# Kidney proteome of calorically restricted versus ad libitum-fed male C57BL/6 mice

Adult male C57BL/6 mice were restricted to 70% of normal food intake for about four weeks or fed freely. Both groups received daily intraperitoneal vehicle injections for the final eight days before their kidneys were removed. Short-term caloric restriction protects the kidney against later ischaemic injury, a form of preconditioning.

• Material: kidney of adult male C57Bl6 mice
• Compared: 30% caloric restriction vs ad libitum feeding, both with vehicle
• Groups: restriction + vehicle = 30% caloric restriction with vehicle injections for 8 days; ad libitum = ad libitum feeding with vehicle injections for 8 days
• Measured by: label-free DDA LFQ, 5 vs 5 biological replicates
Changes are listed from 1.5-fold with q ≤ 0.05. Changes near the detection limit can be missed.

Of 3686 proteins compared, 116 were higher and 123 lower in “restriction + vehicle” than in “ad libitum”.

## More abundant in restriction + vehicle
• Cyp4a14 [16-fold]
• Cryab [4.4-fold]
• Hpd [3.3-fold]
• Cyp4a10 [3.3-fold]
• Tmsb4x [2.9-fold]
• Ddx3y [2.6-fold]
• Lman2l [2.5-fold]
• Mgll [2.3-fold]
• Cyp2d9 [2.3-fold]
• Chil3 [2.3-fold]
• Aldh1a7 [2.2-fold]
• Aldh1a1 [2.2-fold]
• Inpp5j [2.2-fold]
• Rps27 [2.1-fold]
• Psat1 [2.1-fold]
• Cyp2d26 [2.1-fold]
• Sult1a1 [2-fold]
• Atp5if1 [1.9-fold]
• Cbr1 [1.9-fold]
• Deptor [1.9-fold]
• Fn3krp [1.8-fold]
• Folh1 [1.8-fold]
• Guca2b [1.8-fold]
• Retsat [1.7-fold]
• Gchfr [1.7-fold]
• Anp32e [1.7-fold]
• Acot1 [1.7-fold]
• Dbi [1.7-fold]
• Ndufab1 [1.7-fold]
• Gldc [1.7-fold]
• Rnase4 [1.7-fold]
• Snrpd3 [1.7-fold]
• Ces1c [1.6-fold]
• Nqo1 [1.6-fold]
• Acnat2 [1.6-fold]
• Vnn1 [1.6-fold]
• Cisd1 [1.6-fold]
• Osbpl11 [1.6-fold]
• Ncstn [1.6-fold]
• Cpn2 [1.6-fold]
• Cryzl1 [1.5-fold]
• Trappc1 [1.5-fold]
• Acsl1 [1.5-fold]
• Cox6c [1.5-fold]
• Gpt [1.5-fold]
• Pdk2 [1.5-fold]
• Apoh [1.5-fold]
• Tcn2 [1.5-fold]

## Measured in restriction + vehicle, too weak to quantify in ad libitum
• Parpbp [4/5 replicates]
• St14 [5/5 replicates]
• Atp5mj [5/5 replicates]
• Ifi35 [4/5 replicates]
• Afg2a [4/5 replicates]
• Ndufb2 [4/5 replicates]
• Bhmt [5/5 replicates]
• Tmsb10 [4/5 replicates]
• Gadd45gip1 [5/5 replicates]
• Cuta [4/5 replicates]
• Rrm1 [4/5 replicates]
• Mfge8 [4/5 replicates]
• Hnrnpdl [4/5 replicates]
• Pdk4 [4/5 replicates]
• Diaph2 [4/5 replicates]
• Agt [5/5 replicates]
• Ptgds [4/5 replicates]
• Selenop [5/5 replicates]
• Rnf2 [4/5 replicates]
• Commd1 [5/5 replicates]
• Sumo1 [5/5 replicates]
• Myof [4/5 replicates]
• Lrrc57 [5/5 replicates]
• Hdac2 [4/5 replicates]
• Nbeal2 [4/5 replicates]
• Kank3 [5/5 replicates]
• Rab22a [5/5 replicates]
• L1cam [4/5 replicates]
• Trappc2 [4/5 replicates]
• Papln [4/5 replicates]
• Pnpla2 [4/5 replicates]
• Cdk4 [4/5 replicates]
• Trappc2l [4/5 replicates]
• Farp2 [5/5 replicates]
• Entpd1 [4/5 replicates]
• Lama1 [4/5 replicates]
• Etnppl [5/5 replicates]
• Uncharacterized protein C1orf50 homolog (Q5EBG8) [4/5 replicates]
• Map3k5 [5/5 replicates]
• Acot3 [5/5 replicates]
• Ngly1 [4/5 replicates]
• Kct2 [4/5 replicates]
• Mturn [4/5 replicates]
• Nup54 [4/5 replicates]
• Evi5 [5/5 replicates]
• Trappc4 [5/5 replicates]
• Brd4 [4/5 replicates]
• Ccdc9 [5/5 replicates]
• Stambp [5/5 replicates]
• Dhrs7 [4/5 replicates]
• Cdc73 [4/5 replicates]
• Chkb [4/5 replicates]
• Myo1e [5/5 replicates]
• Pcbp3 [4/5 replicates]
• Cadm1 [4/5 replicates]
• Ncbp2 [4/5 replicates]
• Dlg3 [5/5 replicates]
• Otud4 [5/5 replicates]
• Fuca1 [4/5 replicates]
• Enpp4 [4/5 replicates]
• Ctnnal1 [4/5 replicates]
• Sun2 [4/5 replicates]
• Ube4b [4/5 replicates]
• Ggps1 [4/5 replicates]
• Drap1 [4/5 replicates]
• Trappc9 [4/5 replicates]
• Emg1 [4/5 replicates]
• Trim3 [4/5 replicates]

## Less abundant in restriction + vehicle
• S100a8 [3-fold]
• Mup1 [2.7-fold]
• Kif1b [2.6-fold]
• Mup2 [2.4-fold]
• Lpl [2.3-fold]
• Idi1 [2.1-fold]
• Aacs [1.9-fold]
• Hsd17b11 [1.9-fold]
• Mydgf [1.8-fold]
• Rnf181 [1.8-fold]
• Ugt2b17 [1.8-fold]
• Mrpl22 [1.8-fold]
• Agps [1.8-fold]
• Marcks [1.8-fold]
• Slc33a1 [1.7-fold]
• Gpm6a [1.7-fold]
• Gcnt1 [1.7-fold]
• Hmgcs1 [1.6-fold]
• Lzic [1.6-fold]
• Dnaja1 [1.6-fold]
• Slc34a1 [1.6-fold]
• Cux1 [1.5-fold]
• Ybx1 [1.5-fold]
• Ccdc51 [1.5-fold]
• Ca4 [1.5-fold]

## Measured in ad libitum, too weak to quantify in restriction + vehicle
• Irak4 [4/5 replicates]
• Als2 [4/5 replicates]
• Cit [5/5 replicates]
• Gtf3c4 [4/5 replicates]
• Shank3 [5/5 replicates]
• Slc43a2 [5/5 replicates]
• Dync2h1 [5/5 replicates]
• Cmya5 [4/5 replicates]
• Rtn1 [4/5 replicates]
• Pex11b [5/5 replicates]
• Ago1 [5/5 replicates]
• Rpl35 [5/5 replicates]
• Tomm5 [4/5 replicates]
• Rpl34 [4/5 replicates]
• Ebp [5/5 replicates]
• Copz2 [4/5 replicates]
• Col6a6 [5/5 replicates]
• C9 [4/5 replicates]
• Itsn2 [5/5 replicates]
• Cmtr1 [4/5 replicates]
• Csnk1a1 [5/5 replicates]
• Adnp [4/5 replicates]
• Nanp [4/5 replicates]
• Chmp3 [5/5 replicates]
• H1-4 [5/5 replicates]
• Mup17 [5/5 replicates]
• Gabarapl1 [5/5 replicates]
• Col1a1 [4/5 replicates]
• Ankrd44 [4/5 replicates]
• Bag1 [5/5 replicates]
• Mrpl42 [4/5 replicates]
• Znrd2 [4/5 replicates]
• Trappc13 [5/5 replicates]
• Smim20 [5/5 replicates]
• Srp14 [4/5 replicates]
• Dis3l2 [4/5 replicates]
• Slc22a7 [5/5 replicates]
• Aifm2 [5/5 replicates]
• Zc3h15 [4/5 replicates]
• Scyl1 [5/5 replicates]
• Man2b2 [4/5 replicates]
• Emc10 [4/5 replicates]
• Nubp1 [5/5 replicates]
• Slc9a3 [5/5 replicates]
• Hddc2 [4/5 replicates]
• Stam2 [5/5 replicates]
• Ythdf1 [5/5 replicates]
• Odr4 [5/5 replicates]
• Mcam [4/5 replicates]
• Top3b [4/5 replicates]
• Prorp [5/5 replicates]
• Tmem177 [4/5 replicates]
• Galnt1 [4/5 replicates]
• Tom1l1 [5/5 replicates]
• Necap1 [5/5 replicates]
• Mlx [5/5 replicates]
• Ubl5 [4/5 replicates]
• Erbin [5/5 replicates]
• Tcof1 [4/5 replicates]
• Cog5 [4/5 replicates]
• Zw10 [5/5 replicates]
• Psmb8 [4/5 replicates]
• Fyco1 [4/5 replicates]
• Larp7 [5/5 replicates]
• Lifr [4/5 replicates]
• Pik3r4 [5/5 replicates]
• Smad2/Smad3 [5/5 replicates]
• Clcn3 [5/5 replicates]
• Tmem214 [5/5 replicates]
• Cdc42bpa [4/5 replicates]
• Trim32 [5/5 replicates]
• Sik3 [4/5 replicates]
• Cog3 [4/5 replicates]
• Eef1akmt1 [4/5 replicates]
• Eif1b [4/5 replicates]
• Sdsl [5/5 replicates]
• Cdc123 [4/5 replicates]
• Arhgef5 [4/5 replicates]
• Fundc1 [4/5 replicates]
• B3gat3 [4/5 replicates]
• Thoc6 [4/5 replicates]
• Zfpl1 [4/5 replicates]
• Lyn [5/5 replicates]
• Idnk [5/5 replicates]
• Saa4 [4/5 replicates]
• Cnpy3 [5/5 replicates]
• Cdc16 [4/5 replicates]
• Pofut1 [5/5 replicates]
• Lig3 [5/5 replicates]
• Ube2g1 [4/5 replicates]
• Tfb1m [4/5 replicates]
• Map2k3 [5/5 replicates]
• Slc16a2 [5/5 replicates]
• F12 [4/5 replicates]
• Scfd2 [4/5 replicates]
• Lipt1 [4/5 replicates]
• Vps8 [4/5 replicates]
• Rilpl1 [4/5 replicates]

The strongest rise is in Cyp4a14, together with Cyp4a10, Acot1 and Hpd. These are classic PPARα targets induced when fatty acid oxidation increases during food restriction. Enzymes of sterol synthesis (Hmgcs1, Idi1) and lipoprotein lipase are lower, as are the androgen-dependent major urinary proteins Mup1 and Mup2. The neutrophil protein S100a8 is also lower, which may reflect fewer blood leukocytes in the tissue.